**Amfr, E3 ubiquitin-protein ligase AMFR, Rattus norvegicus [A0A0G2K437]**

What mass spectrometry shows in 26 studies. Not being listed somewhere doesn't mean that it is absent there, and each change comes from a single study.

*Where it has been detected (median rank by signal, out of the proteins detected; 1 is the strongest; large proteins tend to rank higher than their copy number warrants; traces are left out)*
- cerebellar white matter: no. 2000 of 4900 (1 study)
- cerebellum molecular layer: no. 2100 of 5100 (1 study)
- liver: no. 2200 of 4300 (4 studies, 1600 to 2700)
- cultured neuronal cells: no. 2800 of 6300 (1 study)
- INS-1 cells: no. 2800 of 5000 (1 study)
- kidney: no. 3600 of 7300 (3 studies, 3400 to 4300)
- atrial cardiomyocytes: no. 2800 of 4400 (1 study)
- spinal cord: no. 3600 of 6700 (2 studies, 3100 to 4100)
- hippocampus: no. 4200 of 8500 (2 studies, 4000 to 4300)
- trigeminal ganglion: no. 3200 of 4800 (1 study)
- kidney tubules: no. 3800 of 5900 (1 study)
- heart: no. 4000 of 6400 (3 studies, 2600 to 4500)
- bone marrow mesenchymal stromal cells: no. 4400 of 7300 (1 study)
- NR8383 cells: no. 4100 of 6000 (1 study)
- primitive heart tube: no. 4500 of 7100 (1 study)
- heart primordium: no. 4800 of 7200 (1 study)
- INS-1E cells: no. 5800 of 10000 (1 study)

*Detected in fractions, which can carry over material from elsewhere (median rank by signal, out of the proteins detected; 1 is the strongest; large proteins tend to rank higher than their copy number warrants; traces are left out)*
- L6 myoblasts, membranes: no. 1500 of 6200 (1 study)

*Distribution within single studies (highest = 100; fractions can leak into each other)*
- fractions of INS-1E cells: membranes 100, whole 37, nucleus 33

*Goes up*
- angiotumoroids of primary rat breast tumor cells co-cultured with adipose-derived microvascular fragments in low-attachment culture vs spheroids of rat adipose-derived microvascular fragments grown in low-attachment culture | angiotumoroid (tumor cells plus microvascular fragments) vs microvascular fragment spheroid | 1.9x (n=4)

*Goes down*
- rat INS-1E insulinoma cells | thapsigargin 200 nM (16 h) vs untreated | 2.9x (n=2)
- rat INS-1E insulinoma cells | thapsigargin 200 nM (24 h) vs untreated | 2.4x (n=2)
- membrane-enriched fraction of rat L6 myoblast cell line differentiated into myotubes | 3 days of differentiation vs undifferentiated myoblasts | 1.3x (n=3)
- membrane-enriched fraction of rat L6 myoblast cell line differentiated into myotubes | 7-day myotubes vs undifferentiated myoblasts | 1.7x (n=3)

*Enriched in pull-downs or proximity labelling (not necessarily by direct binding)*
- pull-downs from primary rat cortical neuron cultures | Lys63-ubiquitin pull-down vs control pull-down | quantified only in K63 ubiquitin (n=3)

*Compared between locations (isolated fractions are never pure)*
- Rattus norvegicus INS-1E cells | membrane fraction vs total lysate | 2.1x higher (n=3)